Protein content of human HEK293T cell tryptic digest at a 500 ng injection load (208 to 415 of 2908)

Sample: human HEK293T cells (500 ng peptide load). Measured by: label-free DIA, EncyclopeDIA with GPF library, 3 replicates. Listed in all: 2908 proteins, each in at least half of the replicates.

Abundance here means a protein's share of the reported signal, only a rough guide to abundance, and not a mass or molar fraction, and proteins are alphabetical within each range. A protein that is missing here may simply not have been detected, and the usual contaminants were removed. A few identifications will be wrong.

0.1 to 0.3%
{"gene name": "CACYBP", "accession": "Q9HB71", "description": "Calcyclin-binding protein"}
{"gene name": "CAND1", "accession": "Q86VP6", "description": "Cullin-associated NEDD8-dissociated protein 1"}
{"gene name": "CBS", "accession": "P35520", "description": "Cystathionine beta-synthase"}
{"gene name": "EIF4A2", "accession": "Q14240", "description": "Eukaryotic initiation factor 4A-II"}
{"gene name": "EIF4H", "accession": "Q15056", "description": "Eukaryotic translation initiation factor 4H"}
{"gene name": "EIF6", "accession": "P56537", "description": "Eukaryotic translation initiation factor 6"}
{"gene name": "GMPS", "accession": "P49915", "description": "GMP synthase [glutamine-hydrolyzing]"}
{"gene name": "IQGAP1", "accession": "P46940", "description": "Ras GTPase-activating-like protein IQGAP1"}
{"gene name": "KPNB1", "accession": "Q14974", "description": "Importin subunit beta-1"}
{"gene name": "PLEC", "accession": "Q15149", "description": "Plectin"}
{"gene name": "PRMT5", "accession": "O14744", "description": "Protein arginine N-methyltransferase 5"}
{"gene name": "PSMA7", "accession": "O14818", "description": "Proteasome subunit alpha type-7"}
{"gene name": "RAB7A", "accession": "P51149", "description": "Ras-related protein Rab-7a"}
{"gene name": "RNH1", "accession": "P13489", "description": "Ribonuclease inhibitor"}
{"gene name": "RTCB", "accession": "Q9Y3I0", "description": "RNA-splicing ligase RtcB homolog"}
{"gene name": "YBX3", "accession": "P16989", "description": "Y-box-binding protein 3"}

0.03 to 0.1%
{"symbol": "AARS1", "protein id": "P49588", "description": "Alanine--tRNA ligase, cytoplasmic"}
{"symbol": "ABCE1", "protein id": "P61221", "description": "ATP-binding cassette sub-family E member 1"}
{"symbol": "ACADM", "protein id": "P11310", "description": "Medium-chain specific acyl-CoA dehydrogenase, mitochondrial"}
{"symbol": "ACAT1", "protein id": "P24752", "description": "Acetyl-CoA acetyltransferase, mitochondrial"}
{"symbol": "ACLY", "protein id": "P53396", "description": "ATP-citrate synthase"}
{"symbol": "ACTA2/ACTG2/ACTC1", "protein id": "P62736", "description": "Actin, aortic smooth muscle"}
{"symbol": "ACTL6A", "protein id": "O96019", "description": "Actin-like protein 6A"}
{"symbol": "ADAR", "protein id": "P55265", "description": "Double-stranded RNA-specific adenosine deaminase"}
{"symbol": "ADH5", "protein id": "P11766", "description": "Alcohol dehydrogenase class-3"}
{"symbol": "AHNAK", "protein id": "Q09666", "description": "Neuroblast differentiation-associated protein AHNAK"}
{"symbol": "AHSA1", "protein id": "O95433", "description": "Activator of 90 kDa heat shock protein ATPase homolog 1"}
{"symbol": "AIMP1", "protein id": "Q12904", "description": "Aminoacyl tRNA synthase complex-interacting multifunctional protein 1"}
{"symbol": "AKAP12", "protein id": "Q02952", "description": "A-kinase anchor protein 12"}
{"symbol": "ALDH1B1", "protein id": "P30837", "description": "Aldehyde dehydrogenase X, mitochondrial"}
{"symbol": "ANXA1", "protein id": "P04083", "description": "Annexin A1"}
{"symbol": "ANXA5", "protein id": "P08758", "description": "Annexin A5"}
{"symbol": "ATIC", "protein id": "P31939", "description": "Bifunctional purine biosynthesis protein ATIC"}
{"symbol": "ATXN10", "protein id": "Q9UBB4", "description": "Ataxin-10"}
{"symbol": "BLVRA", "protein id": "P53004", "description": "Biliverdin reductase A"}
{"symbol": "CAD", "protein id": "P27708", "description": "Multifunctional protein CAD"}
{"symbol": "CAPN2", "protein id": "P17655", "description": "Calpain-2 catalytic subunit"}
{"symbol": "CAPZA1", "protein id": "P52907", "description": "F-actin-capping protein subunit alpha-1"}
{"symbol": "CAPZB", "protein id": "P47756", "description": "F-actin-capping protein subunit beta"}
{"symbol": "CARS1", "protein id": "P49589", "description": "Cysteine--tRNA ligase, cytoplasmic"}
{"symbol": "CCT6A", "protein id": "P40227", "description": "T-complex protein 1 subunit zeta"}
{"symbol": "CDV3", "protein id": "Q9UKY7", "description": "Protein CDV3 homolog"}
{"symbol": "CKAP4", "protein id": "Q07065", "description": "Cytoskeleton-associated protein 4"}
{"symbol": "CKAP5", "protein id": "Q14008", "description": "Cytoskeleton-associated protein 5"}
{"symbol": "CNOT1", "protein id": "A5YKK6", "description": "CCR4-NOT transcription complex subunit 1"}
{"symbol": "COPA", "protein id": "P53621", "description": "Coatomer subunit alpha"}
{"symbol": "COPB2", "protein id": "P35606", "description": "Coatomer subunit beta'"}
{"symbol": "CPNE3", "protein id": "O75131", "description": "Copine-3"}
{"symbol": "CPOX", "protein id": "P36551", "description": "Oxygen-dependent coproporphyrinogen-III oxidase, mitochondrial"}
{"symbol": "CSDE1", "protein id": "O75534", "description": "Cold shock domain-containing protein E1"}
{"symbol": "CTPS1", "protein id": "P17812", "description": "CTP synthase 1"}
{"symbol": "CYB5R3", "protein id": "P00387", "description": "NADH-cytochrome b5 reductase 3"}
{"symbol": "DARS1", "protein id": "P14868", "description": "Aspartate--tRNA ligase, cytoplasmic"}
{"symbol": "DBN1", "protein id": "Q16643", "description": "Drebrin"}
{"symbol": "DDX1", "protein id": "Q92499", "description": "ATP-dependent RNA helicase DDX1"}
{"symbol": "DDX5", "protein id": "P17844", "description": "Probable ATP-dependent RNA helicase DDX5"}
{"symbol": "DIS3", "protein id": "Q9Y2L1", "description": "Exosome complex exonuclease RRP44"}
{"symbol": "DLD", "protein id": "P09622", "description": "Dihydrolipoyl dehydrogenase, mitochondrial"}
{"symbol": "DNAJA1", "protein id": "P31689", "description": "DnaJ homolog subfamily A member 1"}
{"symbol": "DNAJA3", "protein id": "Q96EY1", "description": "DnaJ homolog subfamily A member 3, mitochondrial"}
{"symbol": "DNAJB1", "protein id": "P25685", "description": "DnaJ homolog subfamily B member 1"}
{"symbol": "DNAJC7", "protein id": "Q99615", "description": "DnaJ homolog subfamily C member 7"}
{"symbol": "DYNC1LI1", "protein id": "Q9Y6G9", "description": "Cytoplasmic dynein 1 light intermediate chain 1"}
{"symbol": "EIF2S1", "protein id": "P05198", "description": "Eukaryotic translation initiation factor 2 subunit 1"}
{"symbol": "EIF3B", "protein id": "P55884", "description": "Eukaryotic translation initiation factor 3 subunit B"}
{"symbol": "EIF3G", "protein id": "O75821", "description": "Eukaryotic translation initiation factor 3 subunit G"}
{"symbol": "EIF3J", "protein id": "O75822", "description": "Eukaryotic translation initiation factor 3 subunit J"}
{"symbol": "EIF3L", "protein id": "Q9Y262", "description": "Eukaryotic translation initiation factor 3 subunit L"}
{"symbol": "ELAVL1", "protein id": "Q15717", "description": "ELAV-like protein 1"}
{"symbol": "ERP29", "protein id": "P30040", "description": "Endoplasmic reticulum resident protein 29"}
{"symbol": "ESD", "protein id": "P10768", "description": "S-formylglutathione hydrolase"}
{"symbol": "ETFA", "protein id": "P13804", "description": "Electron transfer flavoprotein subunit alpha, mitochondrial"}
{"symbol": "FAM120A", "protein id": "Q9NZB2", "description": "Constitutive coactivator of PPAR-gamma-like protein 1"}
{"symbol": "FAM98B", "protein id": "Q52LJ0", "description": "Protein FAM98B"}
{"symbol": "FANCI", "protein id": "Q9NVI1", "description": "Fanconi anemia group I protein"}
{"symbol": "FEN1", "protein id": "P39748", "description": "Flap endonuclease 1"}
{"symbol": "FH", "protein id": "P07954", "description": "Fumarate hydratase, mitochondrial"}
{"symbol": "FKBP3", "protein id": "Q00688", "description": "Peptidyl-prolyl cis-trans isomerase FKBP3"}
{"symbol": "FLNC", "protein id": "Q14315", "description": "Filamin-C"}
{"symbol": "FUBP3", "protein id": "Q96I24", "description": "Far upstream element-binding protein 3"}
{"symbol": "GALK1", "protein id": "P51570", "description": "Galactokinase"}
{"symbol": "GATAD2B", "protein id": "Q8WXI9", "description": "Transcriptional repressor p66-beta"}
{"symbol": "GCN1", "protein id": "Q92616", "description": "Stalled ribosome sensor GCN1"}
{"symbol": "GDI1", "protein id": "P31150", "description": "Rab GDP dissociation inhibitor alpha"}
{"symbol": "GDI2", "protein id": "P50395", "description": "Rab GDP dissociation inhibitor beta"}
{"symbol": "GGCT", "protein id": "O75223", "description": "Gamma-glutamylcyclotransferase"}
{"symbol": "GLO1", "protein id": "Q04760", "description": "Lactoylglutathione lyase"}
{"symbol": "GLRX3", "protein id": "O76003", "description": "Glutaredoxin-3"}
{"symbol": "HACD3", "protein id": "Q9P035", "description": "Very-long-chain (3R)-3-hydroxyacyl-CoA dehydratase 3"}
{"symbol": "HDGFL2", "protein id": "Q7Z4V5", "description": "Hepatoma-derived growth factor-related protein 2"}
{"symbol": "HMGA1", "protein id": "P17096", "description": "High mobility group protein HMG-I/HMG-Y"}
{"symbol": "HNRNPA1", "protein id": "P09651", "description": "Heterogeneous nuclear ribonucleoprotein A1"}
{"symbol": "HNRNPH1", "protein id": "P31943", "description": "Heterogeneous nuclear ribonucleoprotein H"}
{"symbol": "HNRNPL", "protein id": "P14866", "description": "Heterogeneous nuclear ribonucleoprotein L"}
{"symbol": "HSD17B10", "protein id": "Q99714", "description": "3-hydroxyacyl-CoA dehydrogenase type-2"}
{"symbol": "HSPH1", "protein id": "Q92598", "description": "Heat shock protein 105 kDa"}
{"symbol": "HUWE1", "protein id": "Q7Z6Z7", "description": "E3 ubiquitin-protein ligase HUWE1"}
{"symbol": "HYOU1", "protein id": "Q9Y4L1", "description": "Hypoxia up-regulated protein 1"}
{"symbol": "IARS1", "protein id": "P41252", "description": "Isoleucine--tRNA ligase, cytoplasmic"}
{"symbol": "IGF2BP1", "protein id": "Q9NZI8", "description": "Insulin-like growth factor 2 mRNA-binding protein 1"}
{"symbol": "IGF2BP2", "protein id": "Q9Y6M1", "description": "Insulin-like growth factor 2 mRNA-binding protein 2"}
{"symbol": "IPO7", "protein id": "O95373", "description": "Importin-7"}
{"symbol": "KCTD12", "protein id": "Q96CX2", "description": "BTB/POZ domain-containing protein KCTD12"}
{"symbol": "KPNA2", "protein id": "P52292", "description": "Importin subunit alpha-1"}
{"symbol": "LAP3", "protein id": "P28838", "description": "Cytosol aminopeptidase"}
{"symbol": "LETM1", "protein id": "O95202", "description": "Mitochondrial proton/calcium exchanger protein"}
{"symbol": "LMNA", "protein id": "P02545", "description": "Prelamin-A/C"}
{"symbol": "LMNB1", "protein id": "P20700", "description": "Lamin-B1"}
{"symbol": "LMNB2", "protein id": "Q03252", "description": "Lamin-B2"}
{"symbol": "LONP1", "protein id": "P36776", "description": "Lon protease homolog, mitochondrial"}
{"symbol": "LRPPRC", "protein id": "P42704", "description": "Leucine-rich PPR motif-containing protein, mitochondrial"}
{"symbol": "LTA4H", "protein id": "P09960", "description": "Leukotriene A-4 hydrolase"}
{"symbol": "MAP1B", "protein id": "P46821", "description": "Microtubule-associated protein 1B"}
{"symbol": "MATR3", "protein id": "P43243", "description": "Matrin-3"}
{"symbol": "MCM4", "protein id": "P33991", "description": "DNA replication licensing factor MCM4"}
{"symbol": "MRPL50", "protein id": "Q8N5N7", "description": "Large ribosomal subunit protein mL50"}
{"symbol": "MRPS22", "protein id": "P82650", "description": "Small ribosomal subunit protein mS22"}
{"symbol": "MTHFD1L", "protein id": "Q6UB35", "description": "Monofunctional C1-tetrahydrofolate synthase, mitochondrial"}
{"symbol": "MYBBP1A", "protein id": "Q9BQG0", "description": "Myb-binding protein 1A"}
{"symbol": "MYG1", "protein id": "Q9HB07", "description": "MYG1 exonuclease"}
{"symbol": "NDUFAF2", "protein id": "Q8N183", "description": "NADH dehydrogenase [ubiquinone] 1 alpha subcomplex assembly factor 2"}
{"symbol": "NONO", "protein id": "Q15233", "description": "Non-POU domain-containing octamer-binding protein"}
{"symbol": "NPEPPS", "protein id": "P55786", "description": "Puromycin-sensitive aminopeptidase"}
{"symbol": "NSFL1C", "protein id": "Q9UNZ2", "description": "NSFL1 cofactor p47"}
{"symbol": "NUDT5", "protein id": "Q9UKK9", "description": "ADP-sugar pyrophosphatase"}
{"symbol": "NUMA1", "protein id": "Q14980", "description": "Nuclear mitotic apparatus protein 1"}
{"symbol": "NUP93", "protein id": "Q8N1F7", "description": "Nuclear pore complex protein Nup93"}
{"symbol": "P4HB", "protein id": "P07237", "description": "Protein disulfide-isomerase"}
{"symbol": "PDAP1", "protein id": "Q13442", "description": "28 kDa heat- and acid-stable phosphoprotein"}
{"symbol": "PDCD6IP", "protein id": "Q8WUM4", "description": "Programmed cell death 6-interacting protein"}
{"symbol": "PDIA4", "protein id": "P13667", "description": "Protein disulfide-isomerase A4"}
{"symbol": "PES1", "protein id": "O00541", "description": "Pescadillo homolog"}
{"symbol": "PFDN2", "protein id": "Q9UHV9", "description": "Prefoldin subunit 2"}
{"symbol": "PGAM1", "protein id": "P18669", "description": "Phosphoglycerate mutase 1"}
{"symbol": "PGD", "protein id": "P52209", "description": "6-phosphogluconate dehydrogenase, decarboxylating"}
{"symbol": "PGLS", "protein id": "O95336", "description": "6-phosphogluconolactonase"}
{"symbol": "PGM1", "protein id": "P36871", "description": "Phosphoglucomutase-1"}
{"symbol": "PNP", "protein id": "P00491", "description": "Purine nucleoside phosphorylase"}
{"symbol": "POR", "protein id": "P16435", "description": "NADPH--cytochrome P450 reductase"}
{"symbol": "PRDX4", "protein id": "Q13162", "description": "Peroxiredoxin-4"}
{"symbol": "PRKAR2A", "protein id": "P13861", "description": "cAMP-dependent protein kinase type II-alpha regulatory subunit"}
{"symbol": "PRPF19", "protein id": "Q9UMS4", "description": "Pre-mRNA-processing factor 19"}
{"symbol": "PRRC2A", "protein id": "P48634", "description": "Protein PRRC2A"}
{"symbol": "PSMC3", "protein id": "P17980", "description": "26S proteasome regulatory subunit 6A"}
{"symbol": "PSMC5", "protein id": "P62195", "description": "26S proteasome regulatory subunit 8"}
{"symbol": "PSMD12", "protein id": "O00232", "description": "26S proteasome non-ATPase regulatory subunit 12"}
{"symbol": "PSMD6", "protein id": "Q15008", "description": "26S proteasome non-ATPase regulatory subunit 6"}
{"symbol": "PUF60", "protein id": "Q9UHX1", "description": "Poly(U)-binding-splicing factor PUF60"}
{"symbol": "PYGL", "protein id": "P06737", "description": "Glycogen phosphorylase, liver form"}
{"symbol": "RAD23B", "protein id": "P54727", "description": "UV excision repair protein RAD23 homolog B"}
{"symbol": "RANGAP1", "protein id": "P46060", "description": "Ran GTPase-activating protein 1"}
{"symbol": "RARS1", "protein id": "P54136", "description": "Arginine--tRNA ligase, cytoplasmic"}
{"symbol": "RBM14", "protein id": "Q96PK6", "description": "RNA-binding protein 14"}
{"symbol": "RECQL", "protein id": "P46063", "description": "ATP-dependent DNA helicase Q1"}
{"symbol": "RPA1", "protein id": "P27694", "description": "Replication protein A 70 kDa DNA-binding subunit"}
{"symbol": "RPL10", "protein id": "P27635", "description": "Large ribosomal subunit protein uL16"}
{"symbol": "RPL18A", "protein id": "Q02543", "description": "Large ribosomal subunit protein eL20"}
{"symbol": "RPL7L1", "protein id": "Q6DKI1", "description": "Ribosomal protein uL30-like"}
{"symbol": "RPLP2", "protein id": "P05387", "description": "Large ribosomal subunit protein P2"}
{"symbol": "RPN2", "protein id": "P04844", "description": "Dolichyl-diphosphooligosaccharide--protein glycosyltransferase subunit 2"}
{"symbol": "RPS10", "protein id": "P46783", "description": "Small ribosomal subunit protein eS10"}
{"symbol": "RPS2", "protein id": "P15880", "description": "Small ribosomal subunit protein uS5"}
{"symbol": "RPS9", "protein id": "P46781", "description": "Small ribosomal subunit protein uS4"}
{"symbol": "RTRAF", "protein id": "Q9Y224", "description": "RNA transcription, translation and transport factor protein"}
{"symbol": "RUVBL1", "protein id": "Q9Y265", "description": "RuvB-like 1"}
{"symbol": "RUVBL2", "protein id": "Q9Y230", "description": "RuvB-like 2"}
{"symbol": "SCAMP3", "protein id": "O14828", "description": "Secretory carrier-associated membrane protein 3"}
{"symbol": "SEC24C", "protein id": "P53992", "description": "Protein transport protein Sec24C"}
{"symbol": "SEC31A", "protein id": "O94979", "description": "Protein transport protein Sec31A"}
{"symbol": "SEPTIN2", "protein id": "Q15019", "description": "Septin-2"}
{"symbol": "SEPTIN9", "protein id": "Q9UHD8", "description": "Septin-9"}
{"symbol": "SF3B1", "protein id": "O75533", "description": "Splicing factor 3B subunit 1"}
{"symbol": "SF3B2", "protein id": "Q13435", "description": "Splicing factor 3B subunit 2"}
{"symbol": "SFXN1", "protein id": "Q9H9B4", "description": "Sideroflexin-1"}
{"symbol": "SNRPA1", "protein id": "P09661", "description": "U2 small nuclear ribonucleoprotein A'"}
{"symbol": "SNRPD1", "protein id": "P62314", "description": "Small nuclear ribonucleoprotein Sm D1"}
{"symbol": "SNRPD2", "protein id": "P62316", "description": "Small nuclear ribonucleoprotein Sm D2"}
{"symbol": "SNX2", "protein id": "O60749", "description": "Sorting nexin-2"}
{"symbol": "SON", "protein id": "P18583", "description": "Protein SON"}
{"symbol": "SPTBN1", "protein id": "Q01082", "description": "Spectrin beta chain, non-erythrocytic 1"}
{"symbol": "SRPRB", "protein id": "Q9Y5M8", "description": "Signal recognition particle receptor subunit beta"}
{"symbol": "STUB1", "protein id": "Q9UNE7", "description": "E3 ubiquitin-protein ligase CHIP"}
{"symbol": "TALDO1", "protein id": "P37837", "description": "Transaldolase"}
{"symbol": "TBL3", "protein id": "Q12788", "description": "Transducin beta-like protein 3"}
{"symbol": "TMED9", "protein id": "Q9BVK6", "description": "Transmembrane emp24 domain-containing protein 9"}
{"symbol": "TRIR", "protein id": "Q9BQ61", "description": "Telomerase RNA component interacting RNase"}
{"symbol": "TSFM", "protein id": "P43897", "description": "Elongation factor Ts, mitochondrial"}
{"symbol": "TSN", "protein id": "Q15631", "description": "Translin"}
{"symbol": "TUBA1C", "protein id": "Q9BQE3", "description": "Tubulin alpha-1C chain"}
{"symbol": "TUBB6", "protein id": "Q9BUF5", "description": "Tubulin beta-6 chain"}
{"symbol": "U2AF2", "protein id": "P26368", "description": "Splicing factor U2AF 65 kDa subunit"}
{"symbol": "UBA2", "protein id": "Q9UBT2", "description": "SUMO-activating enzyme subunit 2"}
{"symbol": "UBA3", "protein id": "Q8TBC4", "description": "NEDD8-activating enzyme E1 catalytic subunit"}
{"symbol": "UBE2E3/UBE2E2", "protein id": "Q969T4", "description": "Ubiquitin-conjugating enzyme E2 E3"}
{"symbol": "UBE2I", "protein id": "P63279", "description": "SUMO-conjugating enzyme UBC9"}
{"symbol": "UBE2K", "protein id": "P61086", "description": "Ubiquitin-conjugating enzyme E2 K"}
{"symbol": "UBE2M", "protein id": "P61081", "description": "NEDD8-conjugating enzyme Ubc12"}
{"symbol": "UBXN1", "protein id": "Q04323", "description": "UBX domain-containing protein 1"}
{"symbol": "UCHL1", "protein id": "P09936", "description": "Ubiquitin carboxyl-terminal hydrolase isozyme L1"}
{"symbol": "UCHL5", "protein id": "Q9Y5K5", "description": "Ubiquitin carboxyl-terminal hydrolase isozyme L5"}
{"symbol": "USO1", "protein id": "O60763", "description": "General vesicular transport factor p115"}
{"symbol": "USP5", "protein id": "P45974", "description": "Ubiquitin carboxyl-terminal hydrolase 5"}
{"symbol": "VAT1", "protein id": "Q99536", "description": "Synaptic vesicle membrane protein VAT-1 homolog"}
{"symbol": "WARS1", "protein id": "P23381", "description": "Tryptophan--tRNA ligase, cytoplasmic"}
{"symbol": "WDR44", "protein id": "Q5JSH3", "description": "WD repeat-containing protein 44"}
{"symbol": "XPO1", "protein id": "O14980", "description": "Exportin-1"}
{"symbol": "XRN2", "protein id": "Q9H0D6", "description": "5'-3' exoribonuclease 2"}
{"symbol": "ZNF207", "protein id": "O43670", "description": "BUB3-interacting and GLEBS motif-containing protein ZNF207"}